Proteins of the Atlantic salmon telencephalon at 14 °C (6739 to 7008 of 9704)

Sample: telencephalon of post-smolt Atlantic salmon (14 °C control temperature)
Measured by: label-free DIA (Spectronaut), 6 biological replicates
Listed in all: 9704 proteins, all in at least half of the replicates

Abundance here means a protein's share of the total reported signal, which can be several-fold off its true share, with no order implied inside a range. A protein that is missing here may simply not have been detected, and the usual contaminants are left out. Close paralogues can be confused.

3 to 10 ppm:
acy1, N-acyl-aliphatic-L-amino acid amidohydrolase [A0A1S3L8A7]
AGT2, Alanine--glyoxylate aminotransferase 2, mitochondrial [B5X2N7]
arf1l, ADP-ribosylation factor [B5DG68]
arfgef2, Brefeldin A-inhibited guanine nucleotide-exchange protein 2 isoform X1 [A0A1S3MES4]
arhgap18, Rho GTPase-activating protein 18 isoform X1 [B5X4L2]
arhgap32, Rho GTPase-activating protein 32 isoform X1 [A0A1S3LQJ9]
asap1, arf-GAP with SH3 domain, ANK repeat and PH domain-containing protein 1 [A0A1S3LUL4]
astn1, Astrotactin-1 isoform X1 [A0A1S3R161]
atrn, Attractin isoform X1 [A0A1S3SKD6]
babam1, BRISC and BRCA1-A complex member 1 [A0A1S3KKC8]
CATB, Cathepsin B [B5X4P4]
ccdc47, PAT complex subunit CCDC47 [A0A1S3RAG3]
chp1, Calcineurin B homologous protein 1 isoform X1 [A0A1S3SR47]
CI046, C9orf46 [B9EM74]
CI078, C9orf78 [B9EN68]
cisd2b, CDGSH iron-sulfur domain-containing protein 2B [B5X8S2]
ckap5, Cytoskeleton-associated protein 5 [A0A1S3MKB9]
CO6, Complement component C6 [C0H9G0]
COMD1, COMM domain-containing protein 1 [B5X3B4]
cpsf3l, Integrator complex subunit 11 [A0A1S3MGH4]
CSTF3, Cleavage stimulation factor 77 kDa subunit [C0HA06]
cutc, Copper homeostasis protein cutC homolog [A0A1S3RQI1]
DBLOH, Direct IAP-binding protein with low pI [B5XGT0]
djc16, DnaJ homolog subfamily C member 16 [A0A1S3MGD0]
DNJB1, DnaJ homolog subfamily B member 1 [B5X276]
dpp7, Dipeptidyl peptidase 2 [A0A1S3PHK1]
dpy19l3, Probable C-mannosyltransferase DPY19L3 isoform X1 [A0A1S3PTM9]
DYR, dihydrofolate reductase [B5XG28]
elfn1, Protein ELFN1 [A0A1S3R9J9]
enpp5, Ectonucleotide pyrophosphatase/phosphodiesterase family member 5 isoform X1 [A0A1S3QN90]
eny2-2, Transcription and mRNA export factor ENY2-2 [B5XGH3]
ergic1, Endoplasmic reticulum-Golgi intermediate compartment protein [A0A1S3QCQ0]
fam73b, Protein FAM73B isoform X1 [A0A1S3M175]
fbx42, F-box only protein 42 isoform X1 [B5X4V0]
fen1, Flap endonuclease 1 [B9EMY6]
fgfr2, Fibroblast growth factor receptor [A0A1S3N338]
fkbp7, peptidylprolyl isomerase [A0A1S3NWU8]
gak, Cyclin-G-associated kinase isoform X1 [A0A1S3PKC8]
gdap2, Ganglioside-induced differentiation-associated protein 2 isoform X1 [A0A1S3PPD1]
GMFG, Glia maturation factor [B5XBV0]
GRHPR, Glyoxylate reductase/hydroxypyruvate reductase [B5X0R3]
HABP4, Intracellular hyaluronan-binding protein 4 [B9EQ40]
hace1, E3 ubiquitin-protein ligase HACE1 isoform X1 [A0A1S3NC86]
hacl1, 2-hydroxyacyl-CoA lyase 1 [A0A1S3QHC0]
herc4, Probable E3 ubiquitin-protein ligase HERC4 isoform X1 [A0A1S3N2N8]
homer1, Homer protein homolog 1 isoform X1 [A0A1S3PRS3]
homer3, Homer protein homolog 3 isoform X1 [A0A1S3MP27]
HS2ST, Heparan sulfate 2-O-sulfotransferase 1 [C0HAJ5]
K0415, AP-5 complex subunit zeta-1 [C0HB42]
LOC100196839, Eukaryotic translation initiation factor 4E transporter isoform X1 [A0A1S3LAH8]
LOC100286610, Eukaryotic translation initiation factor 3 subunit C [A0A1S3NHU9]
LOC100380652, Peptidase inhibitor 16 [A0A1S3LGC9]
LOC101448046, Serine protease-like protein [M4V2E4]
LOC106560521, Probable rRNA-processing protein EBP2 [A0A1S3KKW3]
LOC106560561, Hemicentin-1-like isoform X1 [A0A1S3KKA0]
LOC106561219, Calumenin-B-like [A0A1S3KNW1]
LOC106561754, Eukaryotic translation initiation factor 3 subunit J [A0A1S3KRY4]
LOC106561908, SH3 and multiple ankyrin repeat domains protein 2-like [A0A1S3KSQ4]
LOC106562522, Inositol hexakisphosphate and diphosphoinositol-pentakisphosphate kinase [A0A1S3KX94]
LOC106562779, Secretory carrier-associated membrane protein [A0A1S3KXC6]
LOC106562850, Lymphocyte-specific protein 1-like [A0A1S3KYJ4]
LOC106563065, cGMP-dependent protein kinase [A0A1S3KYJ3]
LOC106563118, Calcium/calmodulin-dependent protein kinase kinase 2-like isoform X1 [A0A1S3KZ15]
LOC106563477, Adenylosuccinate synthetase [A0A1S3L167]
LOC106563509, 28S ribosomal protein S12, mitochondrial-like isoform X1 [B9EP20]
LOC106563648, Neurobeachin-like isoform X1 [A0A1S3L1Q6]
LOC106563756, Putative monooxygenase p33MONOX [A0A1S3L284]
LOC106563852, Protein furry homolog [A0A1S3L2P9]
LOC106564143, Ankyrin repeat and LEM domain-containing protein 2-like [A0A1S3L3U6]
LOC106564242, GTPase IMAP family member 7-like [A0A1S3L4Q6]
LOC106564391, Sulfurtransferase [A0A1S3L572]
LOC106564425, GTP-binding protein 1-like [A0A1S3L4U5]
LOC106564661, Trinucleotide repeat-containing gene 6C protein-like isoform X1 [A0A1S3PSZ7]
LOC106565335, Calcium/calmodulin-dependent protein kinase type 1-like [A0A1S3LAE5]
LOC106565337, Double-stranded RNA-binding protein Staufen homolog 1-like isoform X1 [A0A1S3LAE9]
LOC106565652, Cadherin EGF LAG seven-pass G-type receptor 2-like isoform X1 [A0A1S3LD88]
LOC106566013, diphosphoinositol-polyphosphate diphosphatase [A0A1S3LEL7]
LOC106566219, Complement C1q-like protein 2 [A0A1S3LFG7]
LOC106566426, Kinesin-like protein [A0A1S3LG45]
LOC106566465, Prosaposin receptor GPR37L1-like [A0A1S3LGP7]
LOC106566522, Potassium voltage-gated channel subfamily D member 3-like [A0A1S3LGM5]
LOC106566645, Membrane-associated guanylate kinase, WW and PDZ domain-containing protein 1-like isoform X1 [A0A1S3LHB8]
LOC106566906, Protein-glutamine gamma-glutamyltransferase 2-like [A0A1S3LJD8]
LOC106567546, CXADR-like membrane protein isoform X1 [A0A1S3LNK6]
LOC106567581, Protein LAP2-like isoform X1 [A0A1S3LNL4]
LOC106567672, Cell surface glycoprotein MUC18-like isoform X1 [A0A1S3LQ50]
LOC106567675, Rab GTPase-binding effector protein 1-like isoform X1 [A0A1S3LQ53]
LOC106568188, Glycolipid transfer protein-like [A0A1S3LSD3]
LOC106568264, Versican core protein-like [A0A1S3LSF4]
LOC106568316, Mitotic-spindle organizing protein 2-like isoform X1 [A0A1S3LT20]
LOC106568417, Contactin-associated protein-like 4 [A0A1S3LTE5]
LOC106568669, ATP-binding cassette sub-family F member 2-like [A0A1S3LUK4]
LOC106569067, Laminin subunit gamma-1-like [A0A1S3LWZ1]
LOC106569223, Catenin delta-2-like isoform X1 [A0A1S3LYD9]
LOC106569926, Leucine-rich repeat-containing protein 16A-like isoform X1 [A0A1S3M284]
LOC106569987, DNA helicase [A0A1S3M315]
LOC106570400, CUB and sushi domain-containing protein 3-like isoform X1 [A0A1S3M596]
LOC106570415, Protein NDRG1-like isoform X2 [A0A1S3M4R1]
LOC106570662, tRNA selenocysteine-associated protein 1 [A0A1S3M604]
LOC106570833, Titin-like isoform X1 [A0A1S3M7C7]
LOC106571506, Protein phosphatase 1A-like [A0A1S3MB03]
LOC106571568, Ena/VASP-like protein isoform X1 [A0A1S3MAP6]
LOC106571617, FGFR1 oncogene partner-like isoform X1 [A0A1S3MB12]
LOC106571649, Syntaxin-binding protein 6-like isoform X1 [A0A1S3MBI6]
LOC106571805, Long-chain fatty acid transport protein 6-like isoform X1 [A0A1S3MC44]
LOC106571953, Mitogen-activated protein kinase kinase kinase 12 [A0A1S3MDL5]
LOC106572161, Kazrin-like isoform X1 [A0A1S3MED9]
LOC106572806, Filaggrin-2-like [A0A1S3MHT7]
LOC106574144, Mitofusin-1-like [A0A1S3MR27]
LOC106574204, Complement C1r-A subcomponent-like isoform X1 [A0A1S3MQ47]
LOC106574216, Lipoma-preferred partner homolog [A0A1S3MQK1]
LOC106574264, protein-tyrosine-phosphatase [A0A1S3MR04]
LOC106574480, GTP-binding protein Di-Ras1-like [A0A1S3MRK0]
LOC106574731, Protein SON-like isoform X1 [A0A1S3MSZ8]
LOC106574913, Protocadherin-17-like [A0A1S3MTT8]
LOC106575187, CLIP-associating protein 1-like isoform X1 [A0A1S3MUR8]
LOC106575950, ubiquitinyl hydrolase 1 [A0A1S3MYE9]
LOC106576017, ATP-dependent DNA helicase [A0A1S3MYH1]
LOC106576039, SLIT-ROBO Rho GTPase-activating protein 1-like isoform X1 [A0A1S3MYV0]
LOC106576244, mitogen-activated protein kinase [A0A1S3N033]
LOC106576670, Transmembrane protein 178B [A0A1S3N1N2]
LOC106576802, Regulator of microtubule dynamics protein 2-like isoform X1 [A0A1S3N305]
LOC106577160, Sodium/calcium exchanger 1-like isoform X1 [A0A1S3N558]
LOC106577170, Peptidyl-prolyl cis-trans isomerase [A0A1S3N4Z8]
LOC106577216, GTP-binding protein SAR1b-like [A0A1S3N528]
LOC106577487, RNA helicase [A0A1S3N6C9]
LOC106577619, Protein transport protein Sec24D-like [A0A1S3N8B1]
LOC106578562, Syntaxin-12-like isoform X1 [A0A1S3NC54]
LOC106578837, CB1 cannabinoid receptor-interacting protein 1 [A0A1S3NDI3]
LOC106579947, Translational activator GCN1-like [A0A1S3NKB3]
LOC106579998, Negative elongation factor B-like [A0A1S3NLB9]
LOC106580455, ATPase family AAA domain-containing protein 1-A-like [A0A1S3NNL0]
LOC106580817, non-specific serine/threonine protein kinase [A0A1S3NRB6]
LOC106580826, Complement C2 [A0A1S3NRD5]
LOC106580976, Serine/threonine-protein kinase DCLK1-like isoform X1 [A0A1S3NRM3]
LOC106581052, Elongator complex protein 6 [A0A1S3NS50]
LOC106581162, Protein Smaug homolog 2-like isoform X1 [A0A1S3NSX6]
LOC106581325, Heterogeneous nuclear ribonucleoprotein R-like isoform X1 [A0A1S3NTN3]
LOC106581700, Inactive dipeptidyl peptidase 10-like isoform X1 [A0A1S3NVH9]
LOC106581983, Cytoplasmic protein [A0A1S3NXU1]
LOC106582151, WD repeat-containing protein mio-like [A0A1S3NYF5]
LOC106582237, Interferon-induced guanylate-binding protein 1-like isoform X1 [A0A1S3NYX5]
LOC106582832, SLIT-ROBO Rho GTPase-activating protein 2-like isoform X1 [A0A1S3P2N5]
LOC106582878, Host cell factor 1-like isoform X1 [A0A1S3P314]
LOC106583342, LETM1 domain-containing protein 1-like isoform X1 [A0A1S3P5L4]
LOC106583586, Plexin-A1-like isoform X1 [A0A1S3P757]
LOC106584135, Nucleoprotein TPR [A0A1S3PA90]
LOC106584306, Neuroligin-1-like isoform X1 [A0A1S3PB46]
LOC106584997, MORC family CW-type zinc finger protein 2A-like [A0A1S3PFL7]
LOC106585679, Probable helicase with zinc finger domain isoform X1 [A0A1S3PJ14]
LOC106585793, Protein FAM172A-like [A0A1S3PJX0]
LOC106586558, Spore wall protein 2-like [A0A1S3PP53]
LOC106586627, Vang-like protein [A0A1S3PPH0]
LOC106587230, SH2 domain-containing adapter protein F-like isoform X1 [A0A1S3PT61]
LOC106587491, Centriole, cilia and spindle-associated protein-like [A0A1S3PUQ4]
LOC106587652, Paired amphipathic helix protein Sin3a-like isoform X1 [A0A1S3PVI8]
LOC106587911, Solute carrier family 22 member 18-like [A0A1S3PWH4]
LOC106587985, NAD(P)H dehydrogenase [quinone] 1-like [A0A1S3PWS4]
LOC106588067, RNA-binding protein NOB1 [A0A1S3PYD2]
LOC106588129, FH1/FH2 domain-containing protein 1-like [A0A1S3PYK0]
LOC106588184, Secretory carrier-associated membrane protein [A0A1S3PYW2]
LOC106588461, Microtubule-actin cross-linking factor 1-like isoform X1 [A0A1S3PZ32]
LOC106588611, Nuclear migration protein nudC [A0A1S3PZY3]
LOC106588642, Transcription initiation factor TFIID subunit 5-like [A0A1S3Q037]
LOC106589364, Glutamate receptor [A0A1S3Q430]
LOC106589639, Protein TANC2-like isoform X1 [A0A1S3Q5Z5]
LOC106589788, Dystonin-like [A0A1S3Q6K6]
LOC106589799, Ras-related protein Rab-23-like [A0A1S3Q6T4]
LOC106590161, Progressive ankylosis protein homolog B-like isoform X1 [A0A1S3Q8M4]
LOC106590443, Phospholipid-transporting ATPase [A0A1S3QAF4]
LOC106590542, Contactin-associated protein-like 2 [A0A1S3QAW5]
LOC106590562, Complement C3-like [A0A1S3QAZ0]
LOC106590688, Cytoplasmic protein [A0A1S3QBF0]
LOC106592866, Ankyrin-2-like [A0A1S3QI40]
LOC106593730, Ryanodine receptor 2-like [A0A1S3QKK3]
LOC106593764, Receptor-type tyrosine-protein phosphatase-like N [A0A1S3QKQ9]
LOC106593802, Epidermal growth factor receptor kinase substrate 8-like [A0A1S3QL02]
LOC106593832, protocadherin-17-like [A0A1S3QKZ3]
LOC106593922, 2-hydroxyacid dehydrogenase SE_1879 [B5X1Y8]
LOC106593927, Uncharacterized protein [A0A1S3QN23]
LOC106594225, RNA polymerase-associated protein LEO1 [C0HBJ3]
LOC106595682, Rho guanine nucleotide exchange factor 7-like [A0A1S3QT00]
LOC106597151, Inositol-tetrakisphosphate 1-kinase-like [A0A1S3QW36]
LOC106597163, Glutamate receptor-interacting protein 1-like [A0A1S3QUR6]
LOC106597893, NACHT, LRR and PYD domains-containing protein 12-like [A0A1S3QWL5]
LOC106598827, Receptor-interacting serine/threonine-protein kinase 2-like isoform X1 [A0A1S3R0B1]
LOC106599065, Butyrophilin subfamily 2 member A2-like [A0A1S3QZR4]
LOC106599369, Target of EGR1 protein 1-like [A0A1S3R103]
LOC106599606, Transmembrane protein 53-like [A0A1S3R1Y9]
LOC106599711, Desmoglein-2-like [A0A1S3R297]
LOC106600084, Integrin alpha-6-like isoform X1 [A0A1S3R591]
LOC106600345, Heterogeneous nuclear ribonucleoprotein C-like isoform X1 [A0A1S3R439]
LOC106600746, Double C2-like domain-containing protein alpha isoform X1 [A0A1S3R619]
LOC106600808, Zinc finger protein 91-like isoform X1 [A0A1S3R813]
LOC106601005, Cyclin-dependent kinase 12-like isoform X1 [A0A1S3S5B9]
LOC106601417, Cerebellar degeneration-related protein 2-like [A0A1S3R9R7]
LOC106601624, Protein LBH [A0A1S3RCF9]
LOC106601714, Guanine nucleotide-binding protein subunit gamma [A0A1S3RAZ4]
LOC106601758, Testis-expressed sequence 2 protein-like isoform X1 [A0A1S3RCK0]
LOC106602020, Acyl-CoA synthetase family member 2, mitochondrial-like [A0A1S3RDU8]
LOC106602691, Double C2-like domain-containing protein beta [A0A1S3RGQ7]
LOC106603132, Zinc finger protein-like 1 [A0A1S3RHU2]
LOC106603541, Uncharacterized protein isoform X1 [A0A1S3RKP1]
LOC106603816, Serine/threonine-protein phosphatase [A0A1S3RMB1]
LOC106604312, Ankyrin repeat and KH domain-containing protein 1-like [A0A1S3RR52]
LOC106604711, Protein YIF1 [A0A1S3RTG1]
LOC106605093, Peroxisomal targeting signal 1 receptor-like isoform X1 [A0A1S3RU89]
LOC106605164, DNA repair protein XRCC1-like [A0A1S3RUN9]
LOC106605491, Activating signal cointegrator 1 complex subunit 3-like [A0A1S3RXR7]
LOC106606503, Mitochondrial import inner membrane translocase subunit tim16-like [A0A1S3S1S3]
LOC106607149, Cdc42 effector protein 1-like [A0A1S3S4F3]
LOC106607206, Hemicentin-1-like isoform X1 [A0A1S3S539]
LOC106608065, Lysosome-associated membrane glycoprotein 5-like [A0A1S3SA60]
LOC106608762, DNA helicase [A0A1S3SDD5]
LOC106609157, Choline O-acetyltransferase-like [A0A1S3SFK9]
LOC106609224, Non-muscle caldesmon-like isoform X1 [A0A1S3SFX8]
LOC106609297, Coiled-coil domain-containing protein 136-like isoform X1 [A0A1S3SGG1]
LOC106609530, Periodic tryptophan protein 1 homolog [A0A1S3SHV8]
LOC106610138, Ena/VASP-like protein isoform X1 [A0A1S3SKE3]
LOC106610280, General vesicular transport factor p115-like isoform X1 [A0A1S3SL05]
LOC106610723, Disintegrin and metalloproteinase domain-containing protein 17-like isoform X1 [A0A1S3SMZ7]
LOC106610939, Leucine-rich repeat and immunoglobulin-like domain-containing nogo receptor-interacting protein 2 [A0A1S3SP37]
LOC106611008, Protein Z-dependent protease inhibitor-like [A0A1S3SPJ9]
LOC106611323, Nesprin-1-like isoform X1 [A0A1S3SR98]
LOC106611792, Ankyrin repeat domain-containing protein 13D-like isoform X1 [A0A1S3SU34]
LOC106611828, Protocadherin alpha-C2-like [A0A1S3SU97]
LOC106612350, Protein MB21D2-like [A0A1S3SX21]
LOC106612362, Metalloproteinase inhibitor 2-like [A0A1S3SX32]
LOC106612970, CXADR-like membrane protein [A0A1S3T0T4]
LOC106613135, receptor protein-tyrosine kinase [A0A1S3T1V0]
LOC106613149, Heterogeneous nuclear ribonucleoprotein R-like isoform X1 [A0A1S3T1X9]
LOC106613722, Tight junction protein ZO-3-like isoform X1 [A0A1S3T583]
LOC106613940, Dedicator of cytokinesis protein 1-like [A0A1S3T6P1]
lrrfip2, Leucine-rich repeat flightless-interacting protein 2 isoform X1 [A0A1S3N404]
LTMD1, LETM1 domain-containing protein 1 [B5X8H3]
man2a1, Alpha-mannosidase [A0A1S3KU63]
MED18, Mediator of RNA polymerase II transcription subunit 18 [B5X674]
mkk6b, MAPK kinase 6b [B5SU14]
NDK7, Nucleoside diphosphate kinase 7 [B5XB15]
ndufaf2, Mimitin, mitochondrial [A0A1S3PFY5]
ngly1, Peptide-N(4)-(N-acetyl-beta-glucosaminyl)asparagine amidase [A0A1S3M4H0]
nit1, Nitrilase homolog 1 [A0A1S3N8J6]
nup37, Nucleoporin Nup37 isoform X1 [A0A1S3SHG7]
PDCL3, Phosducin-like 3-1 [B5DGT7]
PRP19, Pre-mRNA-processing factor 19 [C0HBN2]
prpf3, U4/U6 small nuclear ribonucleoprotein Prp3 [A0A1S3MU92]
ptcd3, pentatricopeptide repeat domain-containing protein 3, mitochondrial [A0A1S3SUZ4]
PTPRN, Receptor-type tyrosine-protein phosphatase-like N [C0HAC4]
PYRG1, CTP synthase [B5X4W4]
ralbp1, RalA-binding protein 1 [A0A1S3M1S0]
sfpq, Splicing factor, proline- and glutamine-rich isoform X1 [B5X173]
sh3glb1, Endophilin-B1 [A0A1S3NBJ8]
slc27a2, Very long-chain acyl-CoA synthetase [A0A1S3PDI0]
slc38a10, Sodium-coupled neutral amino acid transporter 10 isoform X2 [A0A1S3Q5H1]
snx25, Sorting nexin-25 isoform X1 [A0A1S3SV97]
sparc, SPARC [B5DGF9]
ssh1, protein-serine/threonine phosphatase [A0A1S3NML1]
st3gal2, CMP-N-acetylneuraminate-beta-galactosamide- alpha-2,3-sialyltransferase 2 isoform X2 [A0A1S3KM73]
stim1, Stromal interaction molecule 1 isoform X1 [A0A1S3T226]
STX5, Syntaxin-5 [B5X0Q8]
SURF1, SURF1-like protein [B5XGV8]
tatdn1, Deoxyribonuclease TATDN1 isoform X1 [A0A1S3PZU2]
tbce, Tubulin-specific chaperone E [A0A1S3L6Y8]
timm10b, Mitochondrial import inner membrane translocase subunit Tim10 B [A0A1S3RNM6]
UBQL4, Ubiquilin-4 [B5X126]
use1, Vesicle transport protein USE1 [A0A1S3KK04]
vstm2b, V-set and transmembrane domain-containing protein 2B [A0A1S3PTM6]
wdr70, WD repeat-containing protein 70 [A0A1S3L3V6]
wdr91, WD repeat-containing protein 91 [A0A1S3LUE1]
ZMIZ2, Zinc finger MIZ domain-containing protein 2 [C0HA05]